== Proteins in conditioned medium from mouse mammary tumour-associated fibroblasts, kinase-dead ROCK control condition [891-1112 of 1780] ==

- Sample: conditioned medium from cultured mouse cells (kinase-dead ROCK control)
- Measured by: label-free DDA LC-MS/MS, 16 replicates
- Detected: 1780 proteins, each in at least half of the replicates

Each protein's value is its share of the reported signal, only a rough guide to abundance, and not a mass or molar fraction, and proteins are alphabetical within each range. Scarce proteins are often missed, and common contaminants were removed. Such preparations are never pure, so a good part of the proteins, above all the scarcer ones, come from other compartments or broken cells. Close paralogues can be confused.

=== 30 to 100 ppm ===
- Acetoacetyl-CoA synthetase (Aacs) [Q9D2R0]  annotated in: cytoplasm and cytosol
- ATP-binding cassette sub-family F member 1 (Abcf1) [Q6P542]  annotated in: cytoplasm and nucleus
- Abl interactor 1 (Abi1) [B7ZCU2]
- Low molecular weight phosphotyrosine protein phosphatase (Acp1) [Q9D358]  annotated in: cytoplasm
- Prostatic acid phosphatase (Acp3) [Q8CE08]  annotated in: secreted and cell membrane
- Tartrate-resistant acid phosphatase type 5 (Acp5) [Q05117]  annotated in: lysosome
- Actin-like protein 6A (Actl6a) [Q9Z2N8]  annotated in: nucleus
- Alpha-centractin (Actr1a) [P61164]  annotated in: cytoplasm and cytoskeleton
- Adenosine deaminase (Ada) [P03958]  annotated in: cell membrane and cell junction
- ADP-ribosylhydrolase ARH1 (Adprh) [P54923]
- Afadin (Afdn) [Q9QZQ1]  annotated in: cell junction and adherens junction
- Ahnak2 [F7DBB3]
- Aldose reductase-related protein 2 (Akr1b8) [P45377]  annotated in: cytoplasm
- Alpha-aminoadipic semialdehyde dehydrogenase (Aldh7a1) [Q9DBF1]  annotated in: cytoplasm and cytosol
- AP-2 complex subunit alpha-1 (Ap2a1) [P17426]  annotated in: cell membrane and membrane
- Apolipoprotein E (Apoe) [P08226]  annotated in: secreted and extracellular space
- Rho GTPase-activating protein 1 (Arhgap1) [Q5FWK3]  annotated in: cytoplasm
- Arylsulfatase A (Arsa) [P50428]  annotated in: endoplasmic reticulum and lysosome
- V-type proton ATPase subunit E 1 (Atp6v1e1) [P50518]  annotated in: apical cell membrane and cytoplasmic vesicle
- V-type proton ATPase subunit G 1 (Atp6v1g1) [Q9CR51]  annotated in: apical cell membrane
- V-type proton ATPase subunit H (Atp6v1h) [Q8BVE3]  annotated in: cytoplasmic vesicle and clathrin-coated vesicle membrane
- Beta-1,4-galactosyltransferase 5 (B4galt5) [Q9JMK0]  annotated in: Golgi
- BAG family molecular chaperone regulator 3 (Bag3) [Q9JLV1]  annotated in: nucleus and cytoplasm
- Biliverdin reductase A (Blvra) [Q9CY64]  annotated in: cytoplasm and cytosol
- Flavin reductase (NADPH) (Blvrb) [Q923D2]  annotated in: cytoplasm
- BolA-like protein 2 (Bola2) [Q8BGS2]  annotated in: cytoplasm and nucleus
- 3'(2'),5'-bisphosphate nucleotidase 1 (Bpnt1) [Q9Z0S1]
- Basigin (Bsg) [P18572]  annotated in: cell membrane and photoreceptor inner segment
- eIF5-mimic protein 2 (Bzw1) [Q9CQC6]
- Calpain-2 catalytic subunit (Capn2) [O08529]  annotated in: cytoplasm and cell membrane
- Caspase-3 (Casp3) [P70677]  annotated in: cytoplasm
- Catalase (Cat) [P24270]  annotated in: peroxisome
- Chromobox protein homolog 1 (Cbx1) [P83917]  annotated in: nucleus
- Cell division control protein 42 homolog (Cdc42) [P60766]  annotated in: cell membrane and midbody
- Cyclin-dependent kinase 1 (Cdk1) [P11440]  annotated in: nucleus and cytoplasm
- Charged multivesicular body protein 4b (Chmp4b) [Q9D8B3]  annotated in: cytoplasm and cytosol
- Anamorsin (Ciapin1) [Q8WTY4]  annotated in: cytoplasm and nucleus
- Cytoskeleton-associated protein 4 (Ckap4) [Q8BMK4]  annotated in: endoplasmic reticulum and cell membrane
- Methylosome subunit pICln (Clns1a) [Q61189]  annotated in: cytoplasm and cytosol
- Calponin-1 (Cnn1) [Q08091]
- Protein canopy homolog 2 (Cnpy2) [Q9QXT0]  annotated in: endoplasmic reticulum
- Contactin-2 (Cntn2) [Q61330]  annotated in: cell membrane
- Collagen type V alpha 3 chain (Col5a3) [Q9JLI2]
- Procollagen galactosyltransferase 1 (Colgalt1) [Q8K297]  annotated in: endoplasmic reticulum
- COP9 signalosome complex subunit 8 (Cops8) [Q8VBV7]  annotated in: cytoplasm and nucleus
- Coatomer subunit zeta-1 (Copz1) [P61924]  annotated in: cytoplasm and Golgi
- Citrate synthase, mitochondrial (Cs) [Q9CZU6]  annotated in: mitochondrion
- Cold shock domain-containing protein E1 (Csde1) [Q91W50]  annotated in: cytoplasm and stress granule
- Casein kinase II subunit alpha (Csnk2a1) [Q60737]  annotated in: nucleus
- C-X-C motif chemokine 16 (Cxcl16) [Q8BSU2]  annotated in: membrane
- Cytoplasmic FMR1-interacting protein 1 (Cyfip1/Cyfip2) [Q7TMB8]  annotated in: cytoplasm and perinuclear region
- Drebrin-like protein (Dbnl) [Q62418]  annotated in: cytoplasm and cytoskeleton
- ATP-dependent RNA helicase DDX1 (Ddx1) [Q91VR5]  annotated in: nucleus and cytoplasm
- Nucleolar RNA helicase 2 (Ddx21) [Q9JIK5]  annotated in: nucleus and nucleolus
- Probable ATP-dependent RNA helicase DDX6 (Ddx6) [P54823]  annotated in: cytoplasm and p-body
- ATP-dependent RNA helicase DHX15 (Dhx15) [O35286]  annotated in: nucleus and nucleolus
- Disks large homolog 1 (Dlg1) [Q811D0]  annotated in: cell membrane and basolateral cell membrane
- DnaJ homolog subfamily A member 1 (Dnaja1) [P63037]  annotated in: membrane and cytoplasm
- DnaJ homolog subfamily A member 2 (Dnaja2) [Q9QYJ0]  annotated in: membrane
- DnaJ homolog subfamily B member 11 (Dnajb11) [Q99KV1]  annotated in: endoplasmic reticulum
- DnaJ homolog subfamily C member 8 (Dnajc8) [Q6NZB0]  annotated in: nucleus
- Eukaryotic translation elongation factor 1 epsilon-1 (Eef1e1) [Q9D1M4]  annotated in: cytoplasm and nucleus
- Epidermal growth factor receptor (Egfr) [Q01279]  annotated in: cell membrane and endoplasmic reticulum
- EH domain-containing protein 2 (Ehd2) [Q8BH64]  annotated in: cell membrane and membrane
- Eukaryotic translation initiation factor 3 subunit K (Eif3k) [Q9DBZ5]  annotated in: nucleus and cytoplasm
- Eukaryotic translation initiation factor 3 subunit M (Eif3m) [Q99JX4]  annotated in: cytoplasm
- Eukaryotic translation initiation factor 4E (Eif4e) [P63073]  annotated in: cytoplasm and p-body
- Echinoderm microtubule-associated protein-like 2 (Eml2) [Q7TNG5]  annotated in: cytoplasm and cytoskeleton
- Protein enabled homolog (Enah) [Q03173]  annotated in: cytoplasm and cytoskeleton
- Protein FAM107B (Fam107b) [Q3TGF2]
- rRNA 2'-O-methyltransferase fibrillarin (Fbl) [P35550]  annotated in: nucleus and nucleolus
- Filamin-binding LIM protein 1 (Fblim1) [Q71FD7]  annotated in: cell junction and focal adhesion
- Fermitin family homolog 1 (Fermt1) [P59113]  annotated in: cytoplasm and cytoskeleton
- Four and a half LIM domains protein 3 (Fhl3) [Q9R059]  annotated in: nucleus and cytoplasm
- Peptidyl-prolyl cis-trans isomerase FKBP7 (Fkbp7) [O54998]  annotated in: endoplasmic reticulum
- Protein flightless-1 homolog (Flii) [Q9JJ28]  annotated in: nucleus and cytoplasm
- Ferritin light chain 1 (Ftl1) [P29391]  annotated in: cytoplasm and cytoplasmic vesicle
- RNA-binding protein FXR1 (Fxr1) [Q61584]  annotated in: cytoplasm and cytoplasmic ribonucleoprotein granule
- Polypeptide N-acetylgalactosaminyltransferase 2 (Galnt2) [Q6PB93]  annotated in: Golgi and secreted
- Golgi-associated kinase 1B (Gask1b) [Q3UPI1]  annotated in: Golgi
- Lysosomal acid glucosylceramidase (Gba1) [P17439]  annotated in: lysosome
- Golgi-associated plant pathogenesis-related protein 1 (Glipr2) [Q9CYL5]  annotated in: Golgi
- Glutaredoxin-1 (Glrx) [Q9QUH0]  annotated in: cytoplasm
- Glutamate dehydrogenase 1, mitochondrial (Glud1) [P26443]  annotated in: mitochondrion and endoplasmic reticulum
- Ganglioside GM2 activator (Gm2a) [Q60648]  annotated in: lysosome
- Glutathione synthetase (Gss) [P51855]
- Histone H1.1 (H1-1) [P43275]  annotated in: nucleus and chromosome
- Histone H1.2 (H1-2) [P15864]  annotated in: nucleus and chromosome
- Beta-hexosaminidase subunit alpha (Hexa) [P29416]  annotated in: lysosome
- Heme oxygenase 1 (Hmox1) [P14901]  annotated in: endoplasmic reticulum
- Heterogeneous nuclear ribonucleoprotein H (Hnrnph1/Hnrnph2) [O35737]  annotated in: nucleus and nucleoplasm
- Hypoxanthine-guanine phosphoribosyltransferase (Hprt1) [P00493]  annotated in: cytoplasm
- Isopentenyl-diphosphate Delta-isomerase 1 (Idi1) [P58044]  annotated in: peroxisome
- Insulin-like growth factor-binding protein 3 (Igfbp3) [P47878]  annotated in: secreted
- Interleukin enhancer-binding factor 2 (Ilf2) [Q9CXY6]  annotated in: nucleus and nucleolus
- Interleukin enhancer-binding factor 3 (Ilf3) [Q9Z1X4]  annotated in: nucleus and nucleolus
- Importin-9 (Ipo9) [Q91YE6]  annotated in: cytoplasm and nucleus
- Integrin beta-6 (Itgb6) [Q9Z0T9]  annotated in: cell membrane and cell junction
- Inosine triphosphate pyrophosphatase (Itpa) [Q9D892]  annotated in: cytoplasm
- Kinectin (Ktn1) [A0A087WQQ5]
- Ladinin-1 (Lad1) [P57016]  annotated in: secreted and extracellular space
- Laminin subunit alpha-2 (Lama2) [Q60675]  annotated in: secreted and extracellular space
- Laminin subunit beta-2 (Lamb2) [Q61292]  annotated in: secreted and extracellular space
- Lysosome-associated membrane glycoprotein 2 (Lamp2) [P17047]  annotated in: lysosome and endosome membrane
- La-related protein 1 (Larp1) [Q6ZQ58]  annotated in: cytoplasm and cytoplasmic granule
- Lysyl oxidase homolog 1 (Loxl1) [P97873]  annotated in: secreted and extracellular space
- Lipoprotein lipase (Lpl) [Q3UAX2]
- Leucine-rich repeat-containing protein 59 (Lrrc59) [Q922Q8]  annotated in: microsome membrane and endoplasmic reticulum
- Leucine-rich repeat flightless-interacting protein 1 (Lrrfip1) [Q3UZ39]  annotated in: nucleus and cytoplasm
- U6 snRNA-associated Sm-like protein LSm3 (Lsm3) [P62311]  annotated in: nucleus
- U6 snRNA-associated Sm-like protein LSm8 (Lsm8) [Q6ZWM4]  annotated in: nucleus
- Latent-transforming growth factor beta-binding protein 1 (Ltbp1) [Q8CG19]  annotated in: secreted and extracellular space
- Lumican (Lum) [P51885]  annotated in: secreted and extracellular space
- Latexin (Lxn) [P70202]  annotated in: cytoplasm
- Microtubule-actin cross-linking factor 1, isoforms 1/2/3/4 (Macf1) [Q9QXZ0]  annotated in: cytoplasm and cytoskeleton
- Core histone macro-H2A.1 (Macroh2a1) [Q9QZQ8]  annotated in: nucleus and chromosome
- Microtubule-associated protein 1 light chain 3 beta (Map1lc3b) [Q9CQV6]  annotated in: cytoplasmic vesicle and autophagosome membrane
- Meteorin-like protein (Metrnl) [Q8VE43]  annotated in: secreted
- Matrix Gla protein (Mgp) [P19788]  annotated in: secreted
- MYG1 exonuclease (Myg1) [Q9JK81]  annotated in: nucleus and nucleoplasm
- N-alpha-acetyltransferase 50 (Naa50) [Q6PGB6]  annotated in: cytoplasm and nucleus
- Nicotinamide phosphoribosyltransferase (Nampt) [Q99KQ4]  annotated in: nucleus and cytoplasm
- Nuclear autoantigenic sperm protein (Nasp) [Q99MD9]  annotated in: cytoplasm and nucleus
- E3 ubiquitin-protein ligase NEDD4 (Nedd4) [P46935]  annotated in: cytoplasm and nucleus
- Neogenin (Neo1) [P97798]  annotated in: cell membrane
- Nuclear protein localization protein 4 homolog (Nploc4) [P60670]  annotated in: cytoplasm and cytosol
- Neuropilin-1 (Nrp1) [P97333]  annotated in: mitochondrion and cell membrane
- Vesicle-fusing ATPase (Nsf) [P46460]  annotated in: cytoplasm
- 5'-nucleotidase (Nt5e) [Q61503]  annotated in: cell membrane
- Prolyl 4-hydroxylase subunit alpha-2 (P4ha2) [Q60716]  annotated in: endoplasmic reticulum
- Polyadenylate-binding protein 2 (Pabpn1) [Q8CCS6]  annotated in: cytoplasm and nucleus
- Platelet-activating factor acetylhydrolase IB subunit alpha1 (Pafah1b3) [Q61205]  annotated in: cytoplasm
- Bifunctional phosphoribosylaminoimidazole carboxylase/phosphoribosylaminoimidazole succinocarboxamide synthetase (Paics) [Q9DCL9]
- Pappalysin-1 (Pappa) [Q8R4K8]  annotated in: secreted
- Protein PBDC1 (Pbdc1) [Q9D0B6]
- Poly(rC)-binding protein 2 (Pcbp2) [Q61990]  annotated in: nucleus and cytoplasm
- Proprotein convertase subtilisin/kexin type 5 (Pcsk5) [Q04592]  annotated in: secreted and endomembrane system
- Platelet-derived growth factor receptor beta (Pdgfrb) [P05622]  annotated in: cell membrane and cytoplasmic vesicle
- Prefoldin subunit 1 (Pfdn1) [Q9CWM4]
- ATP-dependent 6-phosphofructokinase, liver type (Pfkl) [P12382]  annotated in: cytoplasm
- ATP-dependent 6-phosphofructokinase, platelet type (Pfkp) [Q9WUA3]  annotated in: cytoplasm
- Phosphopentomutase (Pgm2) [Q7TSV4]  annotated in: cytoplasm and cytosol
- Phosphatidylinositol-binding clathrin assembly protein (Picalm) [Q7M6Y3]  annotated in: cell membrane and membrane
- Peptidyl-prolyl cis-trans isomerase NIMA-interacting 1 (Pin1) [Q9QUR7]  annotated in: nucleus and cytoplasm
- Peptidyl-prolyl cis-trans isomerase NIMA-interacting 4 (Pin4) [Q9CWW6]  annotated in: nucleus and nucleolus
- Phosphatidylinositol transfer protein beta isoform (Pitpnb) [P53811]  annotated in: Golgi and endoplasmic reticulum
- Phospholipase A-2-activating protein (Plaa) [P27612]  annotated in: nucleus and cytoplasm
- Pyridoxal phosphate homeostasis protein (Plpbp) [Q9Z2Y8]
- Plexin-B2 (Plxnb2) [B2RXS4]  annotated in: cell membrane
- Serine/threonine-protein phosphatase PP1-beta catalytic subunit (Ppp1cb) [P62141]  annotated in: cytoplasm and nucleus
- Protein phosphatase 1 regulatory subunit 12A (Ppp1r12a) [Q9DBR7]  annotated in: cytoplasm and cytoskeleton
- Protein phosphatase 1 regulatory subunit 7 (Ppp1r7) [Q3UM45]  annotated in: nucleus
- Palmitoyl-protein thioesterase 1 (Ppt1) [O88531]  annotated in: lysosome and secreted
- Vitamin K-dependent protein S (Pros1) [Q08761]  annotated in: secreted
- Ribose-phosphate pyrophosphokinase 2 (Prps2/Prps1) [Q9CS42]
- 26S proteasome non-ATPase regulatory subunit 8 (Psmd8) [Q9CX56]
- 26S proteasome non-ATPase regulatory subunit 9 (Psmd9) [Q9CR00]
- Serine/threonine-protein phosphatase 2A activator (Ptpa) [P58389]  annotated in: cytoplasm and nucleus
- Pentraxin-related protein PTX3 (Ptx3) [P48759]  annotated in: secreted
- Glycogen phosphorylase, brain form (Pygb) [Q8CI94]
- Ras-related protein Rab-2A (Rab2a/Rab2b) [P53994]  annotated in: endoplasmic reticulum and melanosome
- Ras-related protein Rab-6A (Rab6a/Rab6b) [P35279]  annotated in: Golgi and cytoplasmic vesicle
- Ras-related protein Ral-A (Rala) [P63321]  annotated in: cell membrane and cleavage furrow
- Ran-binding protein 3 (Ranbp3) [Q9CT10]  annotated in: cytoplasm and nucleus
- Ras-related protein Rap-1b (Rap1b/Rap1a) [Q99JI6]  annotated in: cell membrane and cytoplasm
- Regulator of chromosome condensation (Rcc1) [Q8VE37]  annotated in: nucleus and chromosome
- Oligoribonuclease, mitochondrial (Rexo2) [Q9D8S4]  annotated in: mitochondrion and cytoplasm
- Transforming protein RhoA (Rhoa) [Q9QUI0]  annotated in: cell membrane and cytoplasm
- Rho-associated protein kinase 2 (Rock2) [P70336]  annotated in: cytoplasm and cell membrane
- Small ribosomal subunit protein eS27-like (Rps27l) [Q6ZWY3]
- RNA transcription, translation and transport factor protein (RTRAF) [Q9CQE8]  annotated in: nucleus and cytoplasm
- Deoxynucleoside triphosphate triphosphohydrolase SAMHD1 (Samhd1) [Q60710]  annotated in: nucleus and chromosome
- SAP domain-containing ribonucleoprotein (Sarnp) [Q9D1J3]  annotated in: nucleus
- Stromal cell-derived factor 2 (Sdf2) [Q9DCT5]  annotated in: secreted
- Protein SEC13 homolog (Sec13) [Q9D1M0]  annotated in: cytoplasmic vesicle and copii-coated vesicle membrane
- Protein transport protein Sec31A (Sec31a) [Q3UPL0]  annotated in: cytoplasm and cytoplasmic vesicle
- Splicing factor 1 (Sf1) [Q64213]  annotated in: nucleus
- Splicing factor 3B subunit 2 (Sf3b2) [Q3UJB0]  annotated in: nucleus
- Splicing factor 3B subunit 3 (Sf3b3) [Q921M3]  annotated in: nucleus
- SH3 domain-containing kinase-binding protein 1 (Sh3kbp1) [Q8R550]  annotated in: cytoplasm and cytoskeleton
- Slit homolog 2 protein (Slit2) [Q9R1B9]  annotated in: secreted
- Small nuclear ribonucleoprotein Sm D1 (Snrpd1) [P62315]  annotated in: cytoplasm and cytosol
- Small nuclear ribonucleoprotein E (Snrpe) [P62305]  annotated in: cytoplasm and cytosol
- Sorting nexin-12 (Snx12) [O70493]  annotated in: membrane
- Sorting nexin-3 (Snx3) [O70492]  annotated in: early endosome and cytoplasmic vesicle
- Sorting nexin-9 (Snx9) [Q91VH2]  annotated in: cytoplasmic vesicle membrane and cell membrane
- Sepiapterin reductase (Spr) [Q64105]  annotated in: cytoplasm
- Serine/arginine-rich splicing factor 5 (Srsf5) [O35326]  annotated in: nucleus
- Serine/threonine-protein kinase 24 (Stk24/Stk26/Stk25) [Q99KH8]  annotated in: cytoplasm and nucleus
- Stomatin (Stom) [P54116]  annotated in: cell membrane and cytoplasm
- Small ubiquitin-related modifier 1 (Sumo1) [P63166]  annotated in: nucleus and cytoplasm
- FACT complex subunit SPT16 (Supt16h) [Q920B9]  annotated in: nucleus and chromosome
- Switch-associated protein 70 (Swap70) [Q6A028]  annotated in: cytoplasm and cell membrane
- Tax1-binding protein 3 (Tax1bp3) [Q9DBG9]  annotated in: cytoplasm and nucleus
- PB1 domain-containing protein (Tfg) [Q8C2C6]
- Transforming growth factor beta-1 proprotein (Tgfb1) [P04202]  annotated in: secreted and extracellular space
- Metalloproteinase inhibitor 3 (Timp3) [P39876]  annotated in: secreted and extracellular space
- Tubulointerstitial nephritis antigen-like (Tinagl1) [Q99JR5]  annotated in: secreted
- Tumor protein D54 (Tpd52l2) [Q9CYZ2]
- Cdc42-interacting protein 4 (Trip10) [Q8CJ53]  annotated in: cytoplasm and cytoskeleton
- Translin (Tsn) [Q62348]  annotated in: cytoplasm and nucleus
- Translin-associated protein X (Tsnax) [Q9QZE7]  annotated in: cytoplasm and perinuclear region
- Tubulin--tyrosine ligase-like protein 12 (Ttll12) [Q3UDE2]  annotated in: cytoplasm and midbody
- Tubulin beta-2A chain (Tubb2a) [Q7TMM9]  annotated in: cytoplasm and cytoskeleton
- Thioredoxin domain-containing protein 12 (Txndc12) [Q9CQU0]  annotated in: endoplasmic reticulum
- UDP-N-acetylhexosamine pyrophosphorylase (Uap1) [Q91YN5]  annotated in: cytoplasm and cytosol
- SUMO-activating enzyme subunit 2 (Uba2) [Q9Z1F9]  annotated in: cytoplasm and nucleus
- Ubiquitin-like modifier-activating enzyme 5 (Uba5) [Q8VE47]  annotated in: cytoplasm and nucleus
- Ubiquitin-conjugating enzyme E2 D3 (Ube2d3) [P61079]  annotated in: cell membrane and endosome membrane
- SUMO-conjugating enzyme UBC9 (Ube2i) [P63280]  annotated in: nucleus and cytoplasm
- Ubiquitin-conjugating enzyme E2 K (Ube2k) [P61087]  annotated in: cytoplasm
- E3 ubiquitin-protein ligase UBR4 (Ubr4) [A2AN08]  annotated in: cytoplasm and cytoskeleton
- Ubiquitin-fold modifier-conjugating enzyme 1 (Ufc1) [Q9CR09]
- General vesicular transport factor p115 (Uso1) [Q9Z1Z0]  annotated in: cytoplasm and cytosol
- Ubiquitin carboxyl-terminal hydrolase 9X (Usp9x) [P70398]  annotated in: cytoplasm and cytosol
- Vesicle-associated membrane protein-associated protein A (Vapa) [Q9WV55]  annotated in: endoplasmic reticulum and cell membrane
- Vacuolar protein sorting-associated protein 26A (Vps26a) [P40336]  annotated in: cytoplasm and endosome membrane
- Vacuolar protein sorting-associated protein 29 (Vps29) [Q9QZ88]  annotated in: cytoplasm and membrane
- Vacuolar protein sorting-associated protein VTA1 homolog (Vta1) [Q9CR26]  annotated in: cytoplasm and endosome membrane
- von Willebrand factor A domain-containing protein 5A (Vwa5a) [Q99KC8]
- Exportin-1 (Xpo1) [Q6P5F9]  annotated in: cytoplasm and nucleus
- Y-box-binding protein 3 (Ybx3) [Q9JKB3]  annotated in: cytoplasm and nucleus